## Protein content of three-week-old wild-type Arabidopsis thaliana rosette leaves [1-435 of 870]

Leaves were taken from wild-type Col-0 Arabidopsis plants grown for three weeks under short days. These plants served as the reference for mutants lacking GNAT7, a chloroplast N-terminal acetyltransferase that acetylates the processed start of the Rubisco large subunit. Total leaf extracts were separated by SDS-PAGE, cut into four gel pieces and digested with trypsin before label-free mass spectrometry.

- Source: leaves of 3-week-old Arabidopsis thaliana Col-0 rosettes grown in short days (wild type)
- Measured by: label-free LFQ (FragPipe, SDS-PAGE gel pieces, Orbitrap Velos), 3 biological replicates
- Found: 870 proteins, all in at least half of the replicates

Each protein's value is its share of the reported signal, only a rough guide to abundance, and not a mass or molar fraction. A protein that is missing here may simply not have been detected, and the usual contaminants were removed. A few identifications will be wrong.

Ribulose bisphosphate carboxylase large chain (rbcL): 8%; Ribulose bisphosphate carboxylase small subunit 1A, chloroplastic (RBCS-1A): 4.3%; ATP synthase subunit beta, chloroplastic (atpB): 2.6%; light-harvesting chlorophyll-protein complex II subunit B1, LIGHT-HARVESTING CHLOROPHYLL-PROTEIN COMPLEX II SUBUNIT B1 (DEG11): 1.8%; Fructose-bisphosphate aldolase 2, chloroplastic (FBA2): 1.6%; Glyceraldehyde-3-phosphate dehydrogenase GAPB, chloroplastic (GAPB): 1.6%; Ribulose bisphosphate carboxylase/oxygenase activase, chloroplastic (RCA): 1.4%; Oxygen-evolving enhancer protein 1-1, chloroplastic (PSBO1): 1.3%; ATP synthase subunit alpha, chloroplastic (atpA): 1.2%; Ribulose bisphosphate carboxylase small subunit 3B, chloroplastic (RBCS-3B): 1.2%; Peptidyl-prolyl cis-trans isomerase CYP20-3, chloroplastic (CYP20-3): 0.98%; Heat shock 70 kDa protein 1 (HSP70-1): 0.97%; Fructose-bisphosphate aldolase 1, chloroplastic (FBA1): 0.9%; Myrosinase 1 (TGG1): 0.89%; Photosystem I chlorophyll a/b-binding protein 3-1, chloroplastic (LHCA3): 0.86%; Beta carbonic anhydrase 1, chloroplastic (BCA1): 0.85%; Glyceraldehyde-3-phosphate dehydrogenase GAPC2, cytosolic (GAPC2): 0.83%; Phosphoglycerate kinase 1, chloroplastic (PGK1): 0.83%; Oxygen-evolving enhancer protein 3-2, chloroplastic (PSBQ2): 0.81%.
Cytochrome f (petA): 0.81%; Photosystem I reaction center subunit II-1, chloroplastic (psaD1): 0.74%; Transketolase-1, chloroplastic (TKL-1): 0.72%; 5-methyltetrahydropteroyltriglutamate--homocysteine methyltransferase 2 (MS2): 0.71%; light harvesting complex photosystem II subunit 6 (CP24): 0.67%; Chlorophyll a-b binding protein CP26, chloroplastic (LHCB5): 0.64%; Glyceraldehyde-3-phosphate dehydrogenase GAPA1, chloroplastic (GAPA1): 0.63%; ATP synthase gamma chain 1, chloroplastic (ATPC1): 0.58%; Chlorophyll a-b binding protein 2.2, chloroplastic (LHCB2.2): 0.58%; Heat shock 70 kDa protein 6, chloroplastic (HSP70-6): 0.57%; Photosystem II 22 kDa protein, chloroplastic (PSBS): 0.56%; Glycine dehydrogenase (decarboxylating) 1, mitochondrial (GLDP1): 0.56%; 5-methyltetrahydropteroyltriglutamate--homocysteine methyltransferase 1 (MS1): 0.49%; Oxygen-evolving enhancer protein 2-1, chloroplastic (PSBP1): 0.49%; Photosystem I reaction center subunit IV B, chloroplastic (PSAE2): 0.47%; Photosystem I reaction center subunit N, chloroplastic (PSAN): 0.46%; Photosystem I reaction center subunit III, chloroplastic (PSAF): 0.45%; Sedoheptulose-1,7-bisphosphatase, chloroplastic (At3g55800): 0.45%; GDSL esterase/lipase ESM1 (ESM1): 0.42%.
Glycolate oxidase 1 (GLO1): 0.41%; Oxygen-evolving enhancer protein 3-1, chloroplastic (PSBQ1): 0.41%; Elongation factor 1-alpha (At1g07920): 0.4%; Polyprotein of EF-Ts, chloroplastic (PETs): 0.38%; Glutamate--glyoxylate aminotransferase 1 (GGAT1): 0.38%; Phosphoribulokinase, chloroplastic (At1g32060): 0.37%; Plastocyanin major isoform, chloroplastic (DRT112): 0.37%; Lipoxygenase 2, chloroplastic (LOX2): 0.36%; Malate dehydrogenase 1, cytoplasmic (MDH1): 0.36%; ATP synthase subunit b, chloroplastic (atpF): 0.36%; Chaperone protein ClpC1, chloroplastic (CLPC1): 0.36%; Photosystem II reaction center protein H (psbH): 0.35%; Glutamine synthetase, chloroplastic/mitochondrial (GLN2): 0.35%; Non-specific lipid-transfer protein 1 (LTP1): 0.34%; Elongation factor 2 (LOS1): 0.34%; Ferredoxin-dependent glutamate synthase 1, chloroplastic/mitochondrial (GLU1): 0.33%; Malate dehydrogenase 2, peroxisomal (PMDH2): 0.33%; Cytochrome b559 subunit alpha (psbE): 0.33%; Chaperonin 60 subunit alpha 1, chloroplastic (CPN60A1): 0.32%.
Chlorophyll a-b binding protein CP29.1, chloroplastic (LHCB4.1): 0.32%; Chlorophyll a-b binding protein 3, chloroplastic (LHCB3): 0.32%; Fructose-bisphosphate aldolase 5, cytosolic (FBA5): 0.31%; Ferredoxin--NADP reductase, leaf isozyme 1, chloroplastic (LFNR1): 0.31%; Ferredoxin--NADP reductase, leaf isozyme 2, chloroplastic (LFNR2): 0.29%; Oxygen-evolving enhancer protein 1-2, chloroplastic (PSBO2): 0.28%; PIGMENT DEFECTIVE 334 (PDE334): 0.28%; Chaperonin 60 subunit beta 1, chloroplastic (CPN60B1): 0.28%; Photosystem II CP43 reaction center protein (psbC): 0.28%; Heat shock protein 90-2 (HSP90-2): 0.27%; Malate dehydrogenase 1, mitochondrial (At1g53240): 0.27%; Glycerophosphodiester phosphodiesterase GDPDL1 (GDPDL1): 0.26%; Elongation factor Tu, chloroplastic (TUFA): 0.26%; V-type proton ATPase catalytic subunit A (VHA-A): 0.23%; ATP synthase subunit beta-1, mitochondrial (At5g08670): 0.23%; Protein TIC 62, chloroplastic (TIC62): 0.23%; Protein CURVATURE THYLAKOID 1B, chloroplastic (CURT1B): 0.22%; Aconitate hydratase 1 (ACO1): 0.22%; Glycine dehydrogenase (decarboxylating) 2, mitochondrial (GLDP2): 0.22%.
Serine hydroxymethyltransferase 1, mitochondrial (SHM1): 0.22%; Large ribosomal subunit protein uL1c (RPL1): 0.21%; Early nodulin-like protein 2 (ENODL2): 0.21%; Chloroplast stem-loop binding protein of 41 kDa b, chloroplastic (CSP41B): 0.21%; 2-Cys peroxiredoxin BAS1, chloroplastic (BAS1): 0.21%; Cytochrome b6-f complex iron-sulfur subunit, chloroplastic (petC): 0.2%; Presequence protease 1, chloroplastic/mitochondrial (PREP1): 0.2%; Patellin-1 (PATL1): 0.2%; 14-3-3-like protein GF14 chi (GRF1): 0.2%; Actin-8 (ACT8): 0.2%; Fasciclin-like arabinogalactan protein 8 (FLA8): 0.2%; Photosystem II protein D1 (psbA): 0.19%; ATP synthase subunit delta, chloroplastic (ATPD): 0.19%; 20 kDa chaperonin, chloroplastic (CPN20): 0.19%; Photosystem II D2 protein (psbD): 0.19%; Endoplasmin homolog (HSP90-7): 0.19%; Protein PLASTID TRANSCRIPTIONALLY ACTIVE 16, chloroplastic (PTAC16): 0.18%; Protochlorophyllide reductase B, chloroplastic (PORB): 0.18%; Ribulose bisphosphate carboxylase large chain, catalytic domain-containing protein (At2g07732): 0.18%.
Photosystem I reaction center subunit IV A, chloroplastic (PSAE1): 0.18%; Photosystem I reaction center subunit psaK, chloroplastic (PSAK): 0.18%; Fructose-bisphosphate aldolase 8, cytosolic (FBA8): 0.18%; outer envelope protein 7.2, outer envelope protein 6 (OEP6): 0.17%; Uncharacterized protein At4g10930 (At4g10930): 0.17%; Catalase-2 (CAT2): 0.17%; Triosephosphate isomerase, chloroplastic (TIM): 0.17%; Porphobilinogen deaminase, chloroplastic (HEMC): 0.17%; Chlorophyll a-b binding protein 4, chloroplastic (LHCA4): 0.17%; Heat shock 70 kDa protein BIP1 (BIP1): 0.17%; Fructose-1,6-bisphosphatase 1, chloroplastic (CFBP1): 0.16%; Bifunctional enolase 2/transcriptional activator (ENO2): 0.16%; Beta carbonic anhydrase 2, chloroplastic (BCA2): 0.16%; ATP synthase epsilon chain, chloroplastic (atpE): 0.15%; Photosystem II repair protein PSB27-H1, chloroplastic (PSB27-1): 0.15%; Myrosinase 2 (TGG2): 0.15%; ATP-dependent zinc metalloprotease FTSH 2, chloroplastic (FTSH2): 0.15%; Puromycin-sensitive aminopeptidase (MPA1): 0.15%; Glutamate-1-semialdehyde 2,1-aminomutase 2, chloroplastic (GSA2): 0.15%.
Heat shock protein 90-5, chloroplastic (HSP90-5): 0.15%; Chloroplast stem-loop binding protein of 41 kDa a, chloroplastic (CSP41A): 0.15%; Small ribosomal subunit protein uS2z (RPSaA): 0.15%; Rhodanese-like domain-containing protein 4, chloroplastic (STR4): 0.15%; Phosphoenolpyruvate carboxylase 1 (PPC1): 0.15%; Glutathione S-transferase F9 (GSTF9): 0.15%; NADPH-dependent alkenal/one oxidoreductase, chloroplastic (AOR): 0.15%; Glyceraldehyde-3-phosphate dehydrogenase GAPA2, chloroplastic (GAPA2): 0.15%; Aminomethyltransferase, mitochondrial (GDCST): 0.15%; Cysteine proteinase RD21A (RD21A): 0.14%; Triosephosphate isomerase, cytosolic (CTIMC): 0.14%; D-glycerate 3-kinase, chloroplastic (GLYK): 0.14%; Uncharacterized protein At2g37660, chloroplastic (At2g37660): 0.14%; Heat shock 70 kDa protein 7, chloroplastic (HSP70-7): 0.14%; Glutathione S-transferase F2 (GSTF2): 0.14%; Glycine-rich RNA-binding protein 8 (RBG8): 0.14%; Glycine-rich RNA-binding protein 7 (RBG7): 0.14%; Large ribosomal subunit protein uL4z (RPL4A): 0.13%; Glycolate oxidase 2 (GLO2): 0.13%.
ATP-dependent zinc metalloprotease FTSH 5, chloroplastic (FTSH5): 0.13%; RNA-binding protein CP29B, chloroplastic (CP29B): 0.12%; Photosystem I iron-sulfur center (psaC): 0.12%; Glycerate dehydrogenase HPR, peroxisomal (HPR): 0.12%; Photosystem I chlorophyll a/b-binding protein 2, chloroplastic (LHCA2): 0.12%; Calcium sensing receptor, chloroplastic (CAS): 0.12%; Photosystem I reaction center subunit XI, chloroplastic (PSAL): 0.12%; Adenosine kinase 1 (ADK1): 0.12%; Superoxide dismutase [Fe] 1, chloroplastic (FSD1): 0.12%; Translationally-controlled tumor protein 1 (TCTP1): 0.12%; Ribulose bisphosphate carboxylase small subunit 1B, chloroplastic (RBCS-1B): 0.12%; TORTIFOLIA 2, tubulin alpha-4 chain (TUA4): 0.12%; Pathogenesis-related protein 5 (At1g75040): 0.12%; Heat shock 70 kDa protein 4 (HSP70-4): 0.12%; Actin-12 (ACT12): 0.12%; Malate dehydrogenase, chloroplastic (At3g47520): 0.12%; Aspartate aminotransferase, chloroplastic (ASP5): 0.12%; Enoyl-[acyl-carrier-protein] reductase [NADH], chloroplastic (MOD1): 0.12%; Small ribosomal subunit protein eS25w (RPS25E): 0.12%.
Glucose-1-phosphate adenylyltransferase small subunit, chloroplastic (APS1): 0.12%; Small ribosomal subunit protein uS10z/uS10x (RPS20A): 0.12%; S-adenosylmethionine synthase 3 (METK3): 0.12%; Triose phosphate/phosphate translocator TPT, chloroplastic (TPT): 0.12%; 3-isopropylmalate dehydratase large subunit, chloroplastic (IIL1): 0.11%; Aconitate hydratase 3, mitochondrial (ACO3): 0.11%; Plasma membrane-associated cation-binding protein 1 (PCAP1): 0.11%; ATP synthase subunit c, chloroplastic (atpH): 0.11%; Serine--glyoxylate aminotransferase (AGT1): 0.11%; Malate dehydrogenase [NADP], chloroplastic (At5g58330): 0.11%; Annexin D1 (ANN1): 0.11%; Photosystem I reaction center subunit II-2, chloroplastic (PSAD2): 0.11%; Large ribosomal subunit protein uL11c (RPL11): 0.11%; glucose-6-phosphate 1-epimerase (At5g66530): 0.11%; ACT domain-containing protein ACR11 (ACR11): 0.11%; Large ribosomal subunit protein uL11y (RPL12B): 0.11%; Cell division control protein 48 homolog A (CDC48A): 0.1%; Geranylgeranyl diphosphate reductase, chloroplastic (CHLP): 0.1%; Cysteine synthase, chloroplastic/chromoplastic (OASB): 0.1%.
Large ribosomal subunit protein bL12cz (RPL12A): 0.1%; Peroxiredoxin-2E, chloroplastic (PRXIIE): 0.1%; Peroxiredoxin Q, chloroplastic (PRXQ): 0.1%; Photosystem II stability/assembly factor HCF136, chloroplastic (HCF136): 0.099%; Ketol-acid reductoisomerase, chloroplastic (At3g58610): 0.099%; Chlorophyll a-b binding protein 6, chloroplastic (LHCA1): 0.098%; At2g10940/F15K19.1 (At2g10940): 0.096%; UPF0603 protein At1g54780, chloroplastic (At1g54780): 0.096%; Assimilatory sulfite reductase (ferredoxin), chloroplastic (SIR): 0.096%; Elongation factor G, chloroplastic (CPEFG): 0.094%; Large ribosomal subunit protein uL4c (RPL4): 0.094%; Phosphoenolpyruvate carboxylase 2 (PPC2): 0.093%; Probable ribose-5-phosphate isomerase 3, chloroplastic (RPI3): 0.092%; Cytochrome b559 subunit beta (psbF): 0.092%; Aspartyl protease AED3 (AED3): 0.09%; Chloroplastic import inner membrane translocase subunit TIM22-2 (TIM22-2): 0.09%; Small ribosomal subunit protein eS19y (RPS19B): 0.09%; Small ribosomal subunit protein uS2c (rps2): 0.09%; 14-3-3-like protein GF14 upsilon (GRF5): 0.089%.
2-phosphoglycolate phosphatase 1 (ATPGLP1): 0.089%; NADP-dependent malic enzyme 2 (NADP-ME2): 0.089%; 31 kDa ribonucleoprotein, chloroplastic (CP31A): 0.089%; Small ribosomal subunit protein uS13z/uS13y/uS13x (RPS18A): 0.088%; Nucleoside diphosphate kinase 1 (NDK1): 0.088%; tubulin alpha-3 (TUA3): 0.088%; Probable phosphoglucomutase, cytoplasmic 1 (At1g23190): 0.087%; Photosystem II CP47 reaction center protein (psbB): 0.086%; Phosphoglycerate kinase 2, chloroplastic (At1g56190): 0.085%; V-type proton ATPase subunit B3 (VHA-B3): 0.084%; Glycine cleavage system H protein 1, mitochondrial (GDH1): 0.084%; Elongation factor 1-delta 1 (At1g30230): 0.083%; ATP synthase subunit alpha, mitochondrial (At2g07698): 0.083%; Uncharacterized protein At5g02240 (At5g02240): 0.083%; Adenosylhomocysteinase 1 (SAHH1): 0.083%; Uroporphyrinogen decarboxylase 2, chloroplastic (HEME2): 0.082%; At1g49750 (At1g49750): 0.082%; tubulin beta chain 2 (TUB2): 0.082%; Peptidyl-prolyl cis-trans isomerase CYP19-1 (CYP19-1): 0.082%.
Outer envelope pore protein 16-1, chloroplastic (OEP161): 0.081%; Catalase-3 (CAT3): 0.08%; Plastid-lipid-associated protein 6, chloroplastic (PAP6): 0.08%; Alpha-amylase 3, chloroplastic (AMY3): 0.08%; Cytochrome b6-f complex subunit 4 (petD): 0.079%; Thiamine thiazole synthase, chloroplastic (THI1): 0.079%; Chaperone protein ClpB3, chloroplastic (CLPB3): 0.078%; Thioredoxin M1, chloroplastic (At1g03680): 0.078%; Photosystem I reaction center subunit VI-2, chloroplastic (PSAH2): 0.078%; Putative chloroplast RNA binding protein (At2g35410): 0.077%; UTP--glucose-1-phosphate uridylyltransferase 2 (UGP2): 0.077%; Protein HIGH CHLOROPHYLL FLUORESCENCE PHENOTYPE 244, chloroplastic (HCF244): 0.076%; Protein CURVATURE THYLAKOID 1A, chloroplastic (CURT1A): 0.076%; Peroxidase 34 (PER34): 0.076%; Thylakoid lumenal 29 kDa protein, chloroplastic (TL29): 0.075%; Photosystem I P700 chlorophyll a apoprotein A2 (psaB): 0.075%; Fructose-bisphosphate aldolase 6, cytosolic (FBA6): 0.075%; Chaperonin CPN60-like 1, mitochondrial (At2g33210): 0.074%; Dihydrolipoyl dehydrogenase 1, mitochondrial (LPD1): 0.074%.
Glycine cleavage system H protein 3, mitochondrial (GDH3): 0.073%; Ribonuclease TUDOR 1 (TSN1): 0.073%; Thioredoxin M4, chloroplastic (At3g15360): 0.073%; Phosphoglucomutase, chloroplastic (PGMP): 0.072%; Fasciclin-like arabinogalactan protein 7 (FLA7): 0.072%; Alanine--tRNA ligase (ALATS): 0.071%; Methylenetetrahydrofolate reductase (NADH) 1 (MTHFR1): 0.071%; GDSL esterase/lipase At1g29670 (At1g29670): 0.07%; Leucine-rich repeat (LRR) family protein (At1g33590): 0.07%; Allene oxide synthase, chloroplastic (CYP74A): 0.069%; Monocopper oxidase-like protein SKU5 (SKU5): 0.069%; Small ribosomal subunit protein uS9x (RPS16C): 0.068%; Large ribosomal subunit protein eL13z (RPL13B): 0.068%; Peptidyl-prolyl cis-trans isomerase CYP18-4 (CYP18-4): 0.068%; Soluble inorganic pyrophosphatase 6, chloroplastic (PPA6): 0.068%; Rhodanese-like domain-containing protein 9, chloroplastic (STR9): 0.068%; Nucleoside diphosphate kinase II, chloroplastic (NDPK2): 0.068%; Cytochrome b6 (petB): 0.068%; Small ribosomal subunit protein uS3z (RPS3A): 0.067%.
Coproporphyrinogen-III oxidase 1, chloroplastic (CPX1): 0.067%; Eukaryotic initiation factor 4A-1 (EIF4A1): 0.067%; Thioredoxin F1, chloroplastic (At3g02730): 0.067%; Nitrilase 1 (NIT1): 0.067%; Heat shock 70 kDa protein 10, mitochondrial (HSP70-10): 0.067%; Small ribosomal subunit protein eS4z (RPS4A): 0.067%; Large ribosomal subunit protein bL9c (RPL9): 0.066%; Small ribosomal subunit protein bS1c (RPS1): 0.066%; 14-3-3-like protein GF14 omega (GRF2): 0.066%; 2-Cys peroxiredoxin BAS1-like, chloroplastic (At5g06290): 0.065%; Small ribosomal subunit protein uS11z (RPS14A): 0.065%; L-ascorbate peroxidase 1, cytosolic (APX1): 0.065%; Small ribosomal subunit protein eS26x (RPS26C): 0.065%; Large ribosomal subunit protein bL27c (RPL27): 0.064%; Protochlorophyllide reductase C, chloroplastic (PORC): 0.064%; Oxalate--CoA ligase (AAE3): 0.064%; Large ribosomal subunit protein uL15c (RPL15): 0.064%; S-adenosylmethionine synthase 4 (METK4): 0.064%; Glucose-1-phosphate adenylyltransferase large subunit 1, chloroplastic (ADG2): 0.063%.
Ferredoxin--nitrite reductase, chloroplastic (NIR1): 0.063%; 14-3-3-like protein G-BOX factor 14 lambda (GRF6): 0.063%; Chlorophyll a-b binding protein CP29.2, chloroplastic (LHCB4.2): 0.063%; Carbamoyl phosphate synthase arginine-specific large chain, chloroplastic (CARB): 0.062%; Peptidyl-prolyl cis-trans isomerase CYP38, chloroplastic (CYP38): 0.062%; Ubiquitin-ribosomal protein eS31z fusion protein (RPS27AA): 0.062%; Small ribosomal subunit protein uS9c (RPS9): 0.062%; Cytosolic isocitrate dehydrogenase [NADP] (CICDH): 0.062%; Probable phosphoglucomutase, cytoplasmic 2 (At1g70730): 0.062%; Large ribosomal subunit protein uL2cz/uL2cy (rpl2-A): 0.061%; Large ribosomal subunit protein eL32z (RPL32A): 0.061%; Leucine aminopeptidase 1 (LAP1): 0.061%; 2-oxoglutarate dehydrogenase, E1 subunit-like protein (At3g55410): 0.061%; Fumarate hydratase 1, mitochondrial (FUM1): 0.061%; Probable mitochondrial-processing peptidase subunit beta, mitochondrial (MPPbeta): 0.061%; Protein THYLAKOID FORMATION 1, chloroplastic (THF1): 0.061%; Peptidyl-prolyl cis-trans isomerase CYP18-3 (CYP18-3): 0.061%; Large ribosomal subunit protein eL22z (RPL22B): 0.06%; Ras-related protein RABA2a (RABA2A): 0.06%.
Protein disulfide isomerase-like 1-1 (PDIL1-1): 0.06%; SVB-like (SVB2): 0.06%; Photosystem I reaction center subunit V, chloroplastic (PSAG): 0.06%; enhancer of sos3-1 (ENH1): 0.059%; ADP,ATP carrier protein 1, mitochondrial (AAC1): 0.059%; GTP-binding nuclear protein Ran-1 (RAN1): 0.059%; Small ribosomal subunit protein uS7cz/uS7cy (rps7-A): 0.058%; Alpha-glucan phosphorylase 2, cytosolic (PHS2): 0.058%; V-type proton ATPase subunit C (VHA-C): 0.058%; Large ribosomal subunit protein uL5c (RPL5): 0.058%; Small ribosomal subunit protein eS8z (RPS8A): 0.058%; 14-3-3-like protein GF14 phi (GRF4): 0.058%; Trigger factor-like protein TIG, Chloroplastic (TIG): 0.058%; Large ribosomal subunit protein eL18y (RPL18B): 0.058%; Thioredoxin M2, chloroplastic (TRXM2): 0.057%; Ribulose-5-phosphate-3-epimerase, chloroplastic (RPE): 0.057%; Large ribosomal subunit protein uL14c (rpl14): 0.057%; Probable plastid-lipid-associated protein 3, chloroplastic (PAP3): 0.056%; Reactive Intermediate Deaminase A, chloroplastic (RIDA): 0.056%.
Probable plastid-lipid-associated protein 1, chloroplastic (PAP1): 0.056%; Heat shock 70 kDa protein 14 (HSP70-14): 0.056%; Lectin-like protein At3g16530 (At3g16530): 0.056%; Peptide methionine sulfoxide reductase A4, chloroplastic (MSR4): 0.056%; PhotoSystem B protein 33, Light-harvesting-like 8 (PSB33): 0.055%; Histone H2B.10 (At5g22880): 0.055%; Alpha-glucan phosphorylase 1 (PHS1): 0.055%; Fructose-1,6-bisphosphatase, cytosolic (CYFBP): 0.054%; RNA-binding protein CP33, chloroplastic (CP33): 0.054%; Adenine phosphoribosyltransferase 1, chloroplastic (APT1): 0.054%; Large ribosomal subunit protein uL1z (RPL10AA): 0.054%; Chlorophyll a-b binding protein 2.4, chloroplastic (LHCB2.4): 0.054%; Thylakoid lumenal 16.5 kDa protein, chloroplastic (At4g02530): 0.054%; Probable methyltransferase PMT24 (At1g29470): 0.054%; Serine hydroxymethyltransferase 4 (SHM4): 0.054%; 14-3-3-like protein GF14 mu (GRF9): 0.054%; Alanine--tRNA ligase, chloroplastic/mitochondrial (EMB86): 0.053%; Large ribosomal subunit protein cL37 (PSRP5): 0.053%; Large ribosomal subunit protein bL17c (RPL17): 0.053%.
Proteasome subunit alpha type-7-A (PAD1): 0.053%; Large ribosomal subunit protein uL14x/uL14z/uL14y (RPL23A): 0.053%; Probable 2,3-bisphosphoglycerate-independent phosphoglycerate mutase 2 (PGM2): 0.053%; Glutathione S-transferase U19 (GSTU19): 0.052%; EP1-like glycoprotein 2 (At1g78830): 0.052%; Lectin-like protein LEC (LEC): 0.052%; PLAT domain-containing protein 1 (PLAT1): 0.052%; Small ribosomal subunit protein cS22 (PSRP2): 0.052%; Thiosulfate/3-mercaptopyruvate sulfurtransferase 1, mitochondrial (STR1): 0.052%; Small ribosomal subunit protein uS7y (RPS5B): 0.052%; Inner membrane protein ALBINO3, chloroplastic (ALB3): 0.051%; Large ribosomal subunit protein uL10c (RPL10): 0.051%; Threonine synthase 1, chloroplastic (TS1): 0.051%; PsbP-like protein 1, chloroplastic (PPL1): 0.051%; Glutamate-1-semialdehyde 2,1-aminomutase 1, chloroplastic (GSA1): 0.051%; Large ribosomal subunit protein uL18c (RPL18): 0.05%; Probable glutamyl endopeptidase, chloroplastic (GEP): 0.05%; Protein translocase subunit SECA1, chloroplastic (SECA1): 0.05%; Arginase 2, chloroplastic/mitochondrial (ARGAH2): 0.05%.
Glycine--tRNA ligase, mitochondrial 1 (At1g29880): 0.05%; Patellin-2 (PATL2): 0.05%; Pyridoxal 5'-phosphate synthase subunit PDX1.1 (PDX11): 0.05%; Small ribosomal subunit protein uS10y (RPS20B): 0.05%; Bet v I/Major latex protein domain-containing protein (At4g23670): 0.05%; Peptidase A1 domain-containing protein (At3g54400): 0.049%; 29 kDa ribonucleoprotein, chloroplastic (CP29A): 0.049%; ATP-dependent Clp protease ATP-binding subunit CLPT2, chloroplastic (CLPT2): 0.049%; Eukaryotic translation initiation factor 5A-2 (ELF5A-2): 0.048%; Glutathione S-transferase F10 (GSTF10): 0.048%; Glycerophosphodiester phosphodiesterase GDPDL3 (GDPDL3): 0.048%; 4-hydroxy-3-methylbut-2-enyl diphosphate reductase, chloroplastic (ISPH): 0.048%; Chaperonin 60 subunit beta 2, chloroplastic (CPN60B2): 0.048%; Importin subunit beta-1 (KPNB1): 0.048%; Large ribosomal subunit protein uL3c (RPL3A): 0.048%; Pyruvate dehydrogenase E1 component subunit beta-1, mitochondrial (PDH2): 0.048%; Large ribosomal subunit protein uL13c (RPL13): 0.048%; Large ribosomal subunit protein uL23z (RPL23AA): 0.048%; ATP-dependent Clp protease proteolytic subunit-related protein 2, chloroplastic (CLPR2): 0.048%.
Small ribosomal subunit protein uS5x (RPS2C): 0.047%; Small ribosomal subunit protein uS5c (rps5): 0.047%; Large ribosomal subunit protein eL14y (RPL14B): 0.047%; Large ribosomal subunit protein eL34z (RPL34A): 0.046%; Magnesium-chelatase subunit ChlI-1, chloroplastic (CHLI1): 0.046%; 10 kDa chaperonin 2, chloroplastic (CPN10-2): 0.046%; CBBY-like protein (CBBY): 0.046%; ATP-dependent Clp protease proteolytic subunit 5, chloroplastic (CLPP5): 0.046%; Protein MET1, chloroplastic (MET1): 0.046%; Photosystem I P700 chlorophyll a apoprotein A1 (psaA): 0.046%; Tubulin beta-4 chain (TUBB4): 0.045%; Large ribosomal subunit protein uL5z (RPL11A): 0.045%; Adenylosuccinate synthetase, chloroplastic (PURA): 0.045%; Phosphoglycerate kinase 3, cytosolic (PGK3): 0.045%; Large ribosomal subunit protein uL2z (RPL8A): 0.044%; V-type proton ATPase subunit E1 (VHA-E1): 0.044%; Mitochondrial outer membrane protein porin 3 (VDAC3): 0.044%; Alcohol dehydrogenase class-3 (ADH2): 0.044%; RIQ1: 0.044%.
Glutathione S-transferase F8, chloroplastic (GSTF8): 0.043%; Light-harvesting complex-like protein OHP2, chloroplastic (OHP2): 0.043%; LL-diaminopimelate aminotransferase, chloroplastic (DAP): 0.043%; Ubiquitin-activating enzyme E1 1 (UBA1): 0.043%; GUANYLATE-BINDING PROTEIN-LIKE 3 (GBPL3): 0.043%; Nucleoside diphosphate kinase III, chloroplastic/mitochondrial (NDPK3): 0.043%; 14-3-3-like protein GF14 psi (GRF3): 0.042%; Alanine aminotransferase 1, mitochondrial (ALAAT1): 0.042%; Elongation factor 1-beta 2 (At5g19510): 0.042%; Actin-7 (ACT7): 0.042%; Adenylosuccinate lyase (At4g18440): 0.042%; Thioredoxin H3 (TRX3): 0.042%; Small ribosomal subunit protein uS15z (RPS13A): 0.042%; PGR5-like protein 1A, chloroplastic (PGRL1A): 0.042%; Probable mitochondrial-processing peptidase subunit alpha-1, mitochondrial (MPPalpha1): 0.042%; Small ribosomal subunit protein eS1y (RPS3AB): 0.042%; Leucine-rich repeat-containing N-terminal plant-type domain-containing protein (At3g20820): 0.041%; Lactoylglutathione lyase GLX1 (GLX1): 0.041%; Cysteine synthase 1 (OASA1): 0.041%.
Biotin carboxylase, chloroplastic (CAC2): 0.041%; Protein disulfide isomerase-like 1-4 (PDIL1-4): 0.041%; UDP-D-apiose/UDP-D-xylose synthase 1 (AXS1): 0.041%; Small ribosomal subunit protein uS17c (RPS17): 0.041%; D-3-phosphoglycerate dehydrogenase 1, chloroplastic (PGDH1): 0.041%; Dihydroxy-acid dehydratase, chloroplastic (DHAD): 0.041%; Large ribosomal subunit protein uL30x (RPL7C): 0.04%; Actin-depolymerizing factor 3 (ADF3): 0.04%; Mitochondrial dicarboxylate/tricarboxylate transporter DTC (DTC): 0.04%; MLP-like protein 423 (MLP423): 0.04%; Ankyrin repeat domain-containing protein 2A (AKR2A): 0.04%; Coatomer subunit gamma (At4g34450): 0.04%; Protein AIG2 B (AIG2B): 0.04%; Profilin-2 (PRF2): 0.039%; YTH domain-containing protein ECT2 (ECT2): 0.039%; Glutathione S-transferase DHAR1, mitochondrial (DHAR1): 0.039%; Delta-aminolevulinic acid dehydratase 1, chloroplastic (HEMB1): 0.039%; Fructose-bisphosphate aldolase 3, chloroplastic (FBA3): 0.039%; Magnesium-chelatase subunit ChlH, chloroplastic (CHLH): 0.039%.
Thylakoid lumenal 17.4 kDa protein, chloroplastic (TL17): 0.039%; Small ribosomal subunit protein eS6z (RPS6A): 0.039%; 3-isopropylmalate dehydrogenase 1, chloroplastic (IMDH1): 0.038%; Magnesium-protoporphyrin IX monomethyl ester [oxidative] cyclase, chloroplastic (CRD1): 0.038%; Uncharacterized protein At2g34460, chloroplastic (At2g34460): 0.038%; Ribosome-recycling factor, chloroplastic (RRF): 0.038%; Heat shock 70 kDa protein 3 (HSP70-3): 0.038%; Thylakoid lumenal 15 kDa protein 1, chloroplastic (At2g44920): 0.038%; Proteasome subunit alpha type-1-A (PAF1): 0.038%; GDP-mannose 3,5-epimerase (At5g28840): 0.038%; Glutathione S-transferase U20 (GSTU20): 0.038%; Valine--tRNA ligase, mitochondrial 1 (TWN2): 0.038%; Nuclear transport factor 2B (NTF2B): 0.038%; Dihydrolipoyllysine-residue acetyltransferase component 4 of pyruvate dehydrogenase complex, chloroplastic (LTA2): 0.038%; ATP-dependent zinc metalloprotease FTSH 8, chloroplastic (FTSH8): 0.038%; Photosystem II 10 kDa polypeptide, chloroplastic (PSBR): 0.037%; UBP1-associated protein 2C (UBA2C): 0.037%.

Rubisco large and small subunits lead the list, followed by Calvin–Benson cycle enzymes, the chloroplast ATP synthase and many photosystem and light-harvesting proteins, as expected for photosynthetic leaf tissue. Photorespiratory enzymes (glycine decarboxylase GLDP1, glycolate oxidase GLO1, glutamate–glyoxylate aminotransferase GGAT1) also rank high. The myrosinase TGG1 is prominent, which fits the glucosinolate defence system of Brassicaceae leaves.